Title: Effect of UV-C irradiation on proteins co-purifying with GFP-UVSSA from human U2OS chromatin

UVSSA is a transcription-coupled repair factor that is recruited to UV-stalled RNA polymerase II after CSB and CSA, and is thought to bring in the TFIIH repair complex. GFP-UVSSA was expressed in UVSSA-knockout U2OS osteosarcoma cells. The cells were either mock-treated or irradiated with 20 J/m2 UV-C and harvested one hour later. GFP-UVSSA complexes were then captured from solubilized chromatin and compared between the two conditions.

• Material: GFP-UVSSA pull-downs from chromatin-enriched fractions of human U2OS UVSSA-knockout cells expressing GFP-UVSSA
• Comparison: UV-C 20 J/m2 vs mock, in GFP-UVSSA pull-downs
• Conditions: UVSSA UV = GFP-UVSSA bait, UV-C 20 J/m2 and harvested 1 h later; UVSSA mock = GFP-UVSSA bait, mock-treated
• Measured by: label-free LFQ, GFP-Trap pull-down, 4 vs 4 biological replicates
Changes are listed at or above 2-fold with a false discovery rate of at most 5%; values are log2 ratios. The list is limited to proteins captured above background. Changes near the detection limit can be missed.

Of 847 proteins compared, 8 were higher and 1 lower in “UVSSA UV” than in “UVSSA mock”.

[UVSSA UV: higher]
gene name	name	log2 ratio	q
POLR2A	DNA-directed RNA polymerase II subunit RPB1	+2.7	0.003
POLR2B	DNA-directed RNA polymerase II subunit RPB2	+2.6	0.003
CUL4B	Cullin-4B	+2.4	8e-05
ERCC3	General transcription and DNA repair factor IIH helicase/translocase subunit XPB	+2.3	4e-06
POLR2E	DNA-directed RNA polymerases I, II, and III subunit RPABC1	+2.2	0.002
DDB1	DNA damage-binding protein 1	+1.8	7e-05
YLPM1	YLP motif-containing protein 1	+1.1	0.002
GLYR1	Cytokine-like nuclear factor N-PAC	+1.1	0.002

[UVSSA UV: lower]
gene	name	log2 ratio	q
LBR	Delta(14)-sterol reductase LBR	-1.4	0.001

After UV, GFP-UVSSA co-purifies with more of the large RNA polymerase II subunits RPB1 and RPB2. It also picks up more DDB1 and CUL4B, which belong to the CSA-containing CRL4 ubiquitin ligase, and more of the TFIIH helicase XPB (ERCC3). These increases fit UVSSA joining the repair complex assembled on stalled polymerase.